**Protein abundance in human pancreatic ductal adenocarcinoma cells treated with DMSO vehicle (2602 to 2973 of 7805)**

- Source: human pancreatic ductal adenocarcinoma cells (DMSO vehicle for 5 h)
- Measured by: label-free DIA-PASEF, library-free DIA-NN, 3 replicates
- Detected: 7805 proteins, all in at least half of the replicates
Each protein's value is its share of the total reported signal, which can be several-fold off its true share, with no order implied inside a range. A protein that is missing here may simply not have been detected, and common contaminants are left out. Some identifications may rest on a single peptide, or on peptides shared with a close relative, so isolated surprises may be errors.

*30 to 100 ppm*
- AAK1 – AP2-associated protein kinase 1
- AAR2 – Protein AAR2 homolog
- AARS2 – Alanine--tRNA ligase, mitochondrial
- ABCC1 – Multidrug resistance-associated protein 1
- ABHD10 – Palmitoyl-protein thioesterase ABHD10, mitochondrial
- ABI2 – Abl interactor 2
- ABRACL – Costars family protein ABRACL
- ACO1 – Cytoplasmic aconitate hydratase
- ADD1 – Alpha-adducin
- AIDA – Axin interactor, dorsalization-associated protein
- AKAP8 – A-kinase anchor protein 8
- AKT1 – RAC-alpha serine/threonine-protein kinase
- AP3S1 – AP-3 complex subunit sigma-1
- APH1A – Gamma-secretase subunit APH-1A
- ARAF – Serine/threonine-protein kinase A-Raf
- ARFGEF2 – Brefeldin A-inhibited guanine nucleotide-exchange protein 2
- ASCC3 – Activating signal cointegrator 1 complex subunit 3
- ASL – Argininosuccinate lyase
- ATG13 – Autophagy-related protein 13
- ATG16L1 – Autophagy-related protein 16-1
- ATP2C1 – Calcium-transporting ATPase type 2C member 1
- ATP6V1C1 – V-type proton ATPase subunit C 1
- ATP6V1F – V-type proton ATPase subunit F
- ATP6V1H – V-type proton ATPase subunit H
- ATPAF1 – ATP synthase mitochondrial F1 complex assembly factor 1
- ATPAF2 – ATP synthase mitochondrial F1 complex assembly factor 2
- ATRX – Transcriptional regulator ATRX
- BAG3 – BAG family molecular chaperone regulator 3
- BCL2L13 – Bcl-2-like protein 13
- BCL7C – B-cell CLL/lymphoma 7 protein family member C
- BPTF – Nucleosome-remodeling factor subunit BPTF
- BRAT1 – Integrator complex assembly factor BRAT1
- BUD13 – BUD13 homolog
- C1orf198 – Uncharacterized protein C1orf198
- C5orf24 – UPF0461 protein C5orf24
- C8orf33 – UPF0488 protein C8orf33
- CAMLG – Guided entry of tail-anchored proteins factor CAMLG
- CARD10 – Caspase recruitment domain-containing protein 10
- CCDC137 – Coiled-coil domain-containing protein 137
- CCDC47 – PAT complex subunit CCDC47
- CCNK – Cyclin-K
- CDC27 – Cell division cycle protein 27 homolog
- CDC42BPB – Serine/threonine-protein kinase MRCK beta
- CDC42EP1 – Cdc42 effector protein 1
- CDK2 – Cyclin-dependent kinase 2
- CDV3 – Protein CDV3 homolog
- CGGBP1 – CGG triplet repeat-binding protein 1
- CHD1L – Chromodomain-helicase-DNA-binding protein 1-like
- CHPT1 – Cholinephosphotransferase 1
- CIAPIN1 – Anamorsin
- CIMIP2C – Ciliary microtubule inner protein 2C
- CIT – Citron Rho-interacting kinase
- CLPP – ATP-dependent Clp protease proteolytic subunit, mitochondrial
- CLTB – Clathrin light chain B
- CMAS – N-acylneuraminate cytidylyltransferase
- CMBL – Carboxymethylenebutenolidase homolog
- CNNM4 – Metal transporter CNNM4
- COA3 – Cytochrome c oxidase assembly factor 3 homolog, mitochondrial
- COPS5 – COP9 signalosome complex subunit 5
- COQ6 – Ubiquinone biosynthesis monooxygenase COQ6, mitochondrial
- CPD – Carboxypeptidase D
- CPS1 – Carbamoyl-phosphate synthase [ammonia], mitochondrial
- CREB1 – Cyclic AMP-responsive element-binding protein 1
- CTBP1 – C-terminal-binding protein 1
- CTNNBL1 – Beta-catenin-like protein 1
- CUL5 – Cullin-5
- CYB5R1 – NADH-cytochrome b5 reductase 1
- DCAF1 – DDB1- and CUL4-associated factor 1
- DCAF6 – DDB1- and CUL4-associated factor 6
- DCAF8 – DDB1- and CUL4-associated factor 8
- DCTN6 – Dynactin subunit 6
- DCUN1D5 – DCN1-like protein 5
- DDX11L8 – Putative ATP-dependent DNA helicase DDX11-like protein 8
- DDX20 – Probable ATP-dependent RNA helicase DDX20
- DDX28 – Probable ATP-dependent RNA helicase DDX28
- DDX49 – Probable ATP-dependent RNA helicase DDX49
- DDX55 – ATP-dependent RNA helicase DDX55
- DHX33 – ATP-dependent RNA helicase DHX33
- DLG1 – Disks large homolog 1
- DMAP1 – DNA methyltransferase 1-associated protein 1
- DNAJC10 – DnaJ homolog subfamily C member 10
- DNAJC17 – DnaJ homolog subfamily C member 17
- DNAJC19 – Mitochondrial import inner membrane translocase subunit TIM14
- DPP3 – Dipeptidyl peptidase 3
- ECHDC1 – Ethylmalonyl-CoA decarboxylase
- EED – Polycomb protein EED
- EHD2 – EH domain-containing protein 2
- EIF2B3 – Translation initiation factor eIF2B subunit gamma
- EIF4A2 – Eukaryotic initiation factor 4A-II
- ELMOD2 – ELMO domain-containing protein 2
- ELP2 – Elongator complex protein 2
- ERAL1 – GTPase Era, mitochondrial
- ERRFI1 – ERBB receptor feedback inhibitor 1
- EXOC1 – Exocyst complex component 1
- EXOC7 – Exocyst complex component 7
- EXOC8 – Exocyst complex component 8
- EXOSC9 – Exosome complex component RRP45
- F2R – Proteinase-activated receptor 1
- FAM114A1 – Protein NOXP20
- FARS2 – Phenylalanine--tRNA ligase, mitochondrial
- FASTKD5 – FAST kinase domain-containing protein 5, mitochondrial
- FAU – Ubiquitin-like FUBI-ribosomal protein eS30 fusion protein
- FBXL20 – F-box/LRR-repeat protein 20
- FITM2 – Acyl-coenzyme A diphosphatase FITM2
- FLAD1 – FAD synthase
- FMR1 – Fragile X messenger ribonucleoprotein 1
- FNTB – Protein farnesyltransferase subunit beta
- FTH1 – Ferritin heavy chain
- FUNDC2 – FUN14 domain-containing protein 2
- FYCO1 – FYVE and coiled-coil domain-containing protein 1
- GAK – Cyclin-G-associated kinase
- GATAD2A – Transcriptional repressor p66-alpha
- GCDH – Glutaryl-CoA dehydrogenase, mitochondrial
- GEMIN7 – Gem-associated protein 7
- GGCX – Vitamin K-dependent gamma-carboxylase
- GHDC – GH3 domain-containing protein
- GIGYF2 – GRB10-interacting GYF protein 2
- GLE1 – mRNA export factor GLE1
- GLMN – Glomulin
- GNG12 – Guanine nucleotide-binding protein G(I)/G(S)/G(O) subunit gamma-12
- GNPAT – Dihydroxyacetone phosphate acyltransferase
- GOLPH3 – Golgi phosphoprotein 3
- GPATCH4 – G patch domain-containing protein 4
- GPT2 – Alanine aminotransferase 2
- GTF2F1 – General transcription factor IIF subunit 1
- GTF3C4 – General transcription factor 3C polypeptide 4
- GTF3C5 – General transcription factor 3C polypeptide 5
- HGH1 – Protein HGH1 homolog
- HIRA – Protein HIRA
- HK2 – Hexokinase-2
- HKDC1 – Hexokinase HKDC1
- HMGCS1 – Hydroxymethylglutaryl-CoA synthase, cytoplasmic
- HMGN1 – Non-histone chromosomal protein HMG-14
- HMOX1 – Heme oxygenase 1
- HOXB9 – Homeobox protein Hox-B9
- HRAS – GTPase HRas
- HSP90AB4P – Putative heat shock protein HSP 90-beta 4
- HTT – Huntingtin
- IFIT5 – Interferon-induced protein with tetratricopeptide repeats 5
- IFT27 – Intraflagellar transport protein 27 homolog
- IGBP1 – Immunoglobulin-binding protein 1
- IKBKG – NF-kappa-B essential modulator
- INTS1 – Integrator complex subunit 1
- IPO11 – Importin-11
- ITGAV – Integrin alpha-V
- ITM2C – Integral membrane protein 2C
- ITSN1 – Intersectin-1
- JAK2 – Tyrosine-protein kinase JAK2
- KCT2 – Keratinocyte-associated transmembrane protein 2
- KDM3B – Lysine-specific demethylase 3B
- KIF11 – Kinesin-like protein KIF11
- KIFBP – KIF-binding protein
- KPNA1 – Importin subunit alpha-5
- L1CAM – Neural cell adhesion molecule L1
- LAMTOR4 – Ragulator complex protein LAMTOR4
- LARS2 – Leucine--tRNA ligase, mitochondrial
- LGALS8 – Galectin-8
- LIN7C – Protein lin-7 homolog C
- LMAN2L – VIP36-like protein
- LRRC58 – Leucine-rich repeat-containing protein 58
- LRRC8A – Volume-regulated anion channel subunit LRRC8A
- MAGT1 – Dolichyl-diphosphooligosaccharide--protein glycosyltransferase subunit MAGT1
- MAP2K3 – Dual specificity mitogen-activated protein kinase kinase 3
- MCMBP – Mini-chromosome maintenance complex-binding protein
- MEPCE – 7SK snRNA methylphosphate capping enzyme
- METTL1 – tRNA (guanine-N(7)-)-methyltransferase
- METTL13 – eEF1A lysine and N-terminal methyltransferase
- METTL17 – Ribosome assembly protein METTL17, mitochondrial
- MFSD10 – Major facilitator superfamily domain-containing protein 10
- MGMT – Methylated-DNA--protein-cysteine methyltransferase
- MGST1 – Microsomal glutathione S-transferase 1
- MICAL3 – [F-actin]-monooxygenase MICAL3
- MIPEP – Mitochondrial intermediate peptidase
- MLLT1 – Protein ENL
- MLYCD – Malonyl-CoA decarboxylase, mitochondrial
- MMUT – Methylmalonyl-CoA mutase, mitochondrial
- MORC3 – MORC family CW-type zinc finger protein 3
- MPDU1 – Mannose-P-dolichol utilization defect 1 protein
- MPI – Mannose-6-phosphate isomerase
- MRC2 – C-type mannose receptor 2
- MRPL3 – Large ribosomal subunit protein uL3m
- MRPS35 – Small ribosomal subunit protein mS35
- MSH3 – DNA mismatch repair protein Msh3
- MSI2 – RNA-binding protein Musashi homolog 2
- MT-CO2 – Cytochrome c oxidase subunit 2
- MYEF2 – Myelin expression factor 2
- MYLK3 – Myosin light chain kinase 3
- NAA25 – N-alpha-acetyltransferase 25, NatB auxiliary subunit
- NAGA – Alpha-N-acetylgalactosaminidase
- NAGK – N-acetyl-D-glucosamine kinase
- NDC80 – Kinetochore protein NDC80 homolog
- NDRG1 – Protein NDRG1
- NDUFS4 – NADH dehydrogenase [ubiquinone] iron-sulfur protein 4, mitochondrial
- NEIL2 – Endonuclease 8-like 2
- NEK7 – Serine/threonine-protein kinase Nek7
- NELFA – Negative elongation factor A
- NEMF – Ribosome quality control complex subunit NEMF
- NENF – Neudesin
- NFAT5 – Nuclear factor of activated T-cells 5
- NIPBL – Nipped-B-like protein
- NISCH – Nischarin
- NOP14 – Nucleolar protein 14
- NOP53 – Ribosome biogenesis protein NOP53
- NOVA2 – RNA-binding protein Nova-2
- NPC2 – NPC intracellular cholesterol transporter 2
- NR2F1 – COUP transcription factor 1
- NUMB – Protein numb homolog
- NUMBL – Numb-like protein
- NUP107 – Nuclear pore complex protein Nup107
- ORC3 – Origin recognition complex subunit 3
- OSTC – Oligosaccharyltransferase complex subunit OSTC
- OTUD4 – OTU domain-containing protein 4
- OVCA2 – Esterase OVCA2
- P3H1 – Prolyl 3-hydroxylase 1
- PAAF1 – Proteasomal ATPase-associated factor 1
- PAK1IP1 – p21-activated protein kinase-interacting protein 1
- PAK4 – Serine/threonine-protein kinase PAK 4
- PALD1 – Paladin
- PANK2 – Pantothenate kinase 2, mitochondrial
- PANK4 – 4'-phosphopantetheine phosphatase
- PARD3 – Partitioning defective 3 homolog
- PARG – Poly(ADP-ribose) glycohydrolase
- PARVA – Alpha-parvin
- PAXBP1 – PAX3- and PAX7-binding protein 1
- PCBD1 – Pterin-4-alpha-carbinolamine dehydratase
- PCCA – Propionyl-CoA carboxylase alpha chain, mitochondrial
- PDLIM4 – PDZ and LIM domain protein 4
- PDS5B – Sister chromatid cohesion protein PDS5 homolog B
- PDXDC1 – Pyridoxal-dependent decarboxylase domain-containing protein 1
- PEA15 – Astrocytic phosphoprotein PEA-15
- PEX5 – Peroxisomal targeting signal 1 receptor
- PFDN6 – Prefoldin subunit 6
- PGGT1B – Geranylgeranyl transferase type-1 subunit beta
- PHAX – Phosphorylated adapter RNA export protein
- PIGS – GPI-anchor transamidase component PIGS
- PIGT – GPI-anchor transamidase component PIGT
- PINX1 – PIN2/TERF1-interacting telomerase inhibitor 1
- PITPNA – Phosphatidylinositol transfer protein alpha isoform
- PKN1 – Serine/threonine-protein kinase N1
- PLK1 – Serine/threonine-protein kinase PLK1
- PLP2 – Proteolipid protein 2
- PLRG1 – Pleiotropic regulator 1
- PLXNA1 – Plexin-A1
- POGZ – Pogo transposable element with ZNF domain
- POLR3C – DNA-directed RNA polymerase III subunit RPC3
- POP4 – Ribonuclease P protein subunit p29
- PPAN – Suppressor of SWI4 1 homolog
- PPHLN1 – Periphilin-1
- PPIG – Peptidyl-prolyl cis-trans isomerase G
- PPP1R18 – Phostensin
- PPP1R9B – Neurabin-2
- PPP6R1 – Serine/threonine-protein phosphatase 6 regulatory subunit 1
- PTCD1 – Pentatricopeptide repeat-containing protein 1, mitochondrial
- PTPN23 – Tyrosine-protein phosphatase non-receptor type 23
- PTRH2 – Peptidyl-tRNA hydrolase 2, mitochondrial
- PTRHD1 – Putative peptidyl-tRNA hydrolase PTRHD1
- PURB – Transcriptional regulator protein Pur-beta
- RAB10 – Ras-related protein Rab-10
- RAB23 – Ras-related protein Rab-23
- RAB35 – Ras-related protein Rab-35
- RBM15 – RNA-binding protein 15
- RBM42 – RNA-binding protein 42
- RBM47 – RNA-binding protein 47
- RDH14 – Retinol dehydrogenase 14
- RFC3 – Replication factor C subunit 3
- RGS10 – Regulator of G-protein signaling 10
- RIC8A – Chaperone Ric-8A
- RIF1 – Telomere-associated protein RIF1
- RIOK1 – Serine/threonine-protein kinase RIO1
- RNASEH2C – Ribonuclease H2 subunit C
- ROCK1 – Rho-associated protein kinase 1
- ROCK2 – Rho-associated protein kinase 2
- RPS6KA4 – Ribosomal protein S6 kinase alpha-4
- RSL24D1 – Probable ribosome biogenesis protein RLP24
- RTF2 – Replication termination factor 2
- SCYL2 – SCY1-like protein 2
- SDAD1 – Protein SDA1 homolog
- SDC4 – Syndecan-4
- SDCBP – Syntenin-1
- SEC63 – Translocation protein SEC63 homolog
- SEMA3A – Semaphorin-3A
- SGPL1 – Sphingosine-1-phosphate lyase 1
- SLC16A3 – Monocarboxylate transporter 4
- SLC20A1 – Sodium-dependent phosphate transporter 1
- SLC25A10 – Mitochondrial dicarboxylate carrier
- SLC2A1 – Solute carrier family 2, facilitated glucose transporter member 1
- SLCO4A1 – Solute carrier organic anion transporter family member 4A1
- SMARCC2 – SWI/SNF complex subunit SMARCC2
- SMNDC1 – Survival of motor neuron-related-splicing factor 30
- SP100 – Nuclear autoantigen Sp-100
- SPC25 – Kinetochore protein Spc25
- SRGAP1 – SLIT-ROBO Rho GTPase-activating protein 1
- SRGAP2 – SLIT-ROBO Rho GTPase-activating protein 2
- STAM – Signal transducing adapter molecule 1
- STAU2 – Double-stranded RNA-binding protein Staufen homolog 2
- STEEP1 – STING ER exit protein
- STK26 – Serine/threonine-protein kinase 26
- STX12 – Syntaxin-12
- STX16 – Syntaxin-16
- STX7 – Syntaxin-7
- STXBP3 – Syntaxin-binding protein 3
- SUCLA2 – Succinate--CoA ligase [ADP-forming] subunit beta, mitochondrial
- SUGP1 – SURP and G-patch domain-containing protein 1
- SURF1 – Surfeit locus protein 1
- SWAP70 – Switch-associated protein 70
- SYNJ2BP – Synaptojanin-2-binding protein
- TAB1 – TGF-beta-activated kinase 1 and MAP3K7-binding protein 1
- TACO1 – Translational activator of cytochrome c oxidase 1
- TAF4 – Transcription initiation factor TFIID subunit 4
- TAF7 – Transcription initiation factor TFIID subunit 7
- TAF9 – Transcription initiation factor TFIID subunit 9
- TAP2 – Antigen peptide transporter 2
- TAPBP – Tapasin
- TATDN1 – Deoxyribonuclease TATDN1
- TBC1D9B – TBC1 domain family member 9B
- TBCC – Tubulin-specific chaperone C
- TELO2 – Telomere length regulation protein TEL2 homolog
- TERF2IP – Telomeric repeat-binding factor 2-interacting protein 1
- THUMPD3 – tRNA (guanine(6)-N(2))-methyltransferase THUMP3
- TIMM13 – Mitochondrial import inner membrane translocase subunit Tim13
- TIMM17B – Mitochondrial import inner membrane translocase subunit Tim17-B
- TIMM22 – Mitochondrial import inner membrane translocase subunit Tim22
- TLE3 – Transducin-like enhancer protein 3
- TMEM126A – Transmembrane protein 126A
- TMEM167A – Protein kish-A
- TMEM214 – Transmembrane protein 214
- TMEM231 – Transmembrane protein 231
- TMEM30A – Cell cycle control protein 50A
- TMEM40 – Transmembrane protein 40
- TMOD3 – Tropomodulin-3
- TOLLIP – Toll-interacting protein
- TRAPPC4 – Trafficking protein particle complex subunit 4
- TRMT1L – tRNA (guanine(27)-N(2))-dimethyltransferase
- TSEN34 – tRNA-splicing endonuclease subunit Sen34
- TSPAN1 – Tetraspanin-1
- TST – Thiosulfate sulfurtransferase
- TTI2 – TELO2-interacting protein 2
- TXLNG – Gamma-taxilin
- UBAC1 – Ubiquitin-associated domain-containing protein 1
- UBE2L6 – Ubiquitin/ISG15-conjugating enzyme E2 L6
- UBE2O – (E3-independent) E2 ubiquitin-conjugating enzyme
- UBE2S – Ubiquitin-conjugating enzyme E2 S
- UBXN1 – UBX domain-containing protein 1
- UCHL3 – Ubiquitin carboxyl-terminal hydrolase isozyme L3
- UNC45A – Protein unc-45 homolog A
- URI1 – Unconventional prefoldin RPB5 interactor 1
- USP11 – Ubiquitin carboxyl-terminal hydrolase 11
- USP19 – Ubiquitin carboxyl-terminal hydrolase 19
- USP47 – Ubiquitin carboxyl-terminal hydrolase 47
- UTP3 – Something about silencing protein 10
- UTP6 – U3 small nucleolar RNA-associated protein 6 homolog
- UXT – Protein UXT
- VAV2 – Guanine nucleotide exchange factor VAV2
- VIRMA – Protein virilizer homolog
- VKORC1L1 – Vitamin K epoxide reductase complex subunit 1-like protein 1
- VPS26B – Vacuolar protein sorting-associated protein 26B
- WAPL – Wings apart-like protein homolog
- WASHC5 – WASH complex subunit 5
- WBP2 – WW domain-binding protein 2
- WDR11 – WD repeat-containing protein 11
- WDR44 – WD repeat-containing protein 44
- WDR48 – WD repeat-containing protein 48
- WLS – Protein wntless homolog
- WTAP – Pre-mRNA-splicing regulator WTAP
- XIAP – E3 ubiquitin-protein ligase XIAP
- XPNPEP1 – Xaa-Pro aminopeptidase 1
- YIPF5 – Protein YIPF5
- YLPM1 – YLP motif-containing protein 1
- YTHDC2 – 3'-5' RNA helicase YTHDC2
- ZC3HC1 – Zinc finger C3HC-type protein 1
- ZMYND8 – MYND-type zinc finger-containing chromatin reader ZMYND8
- ZNF280C – Zinc finger protein 280C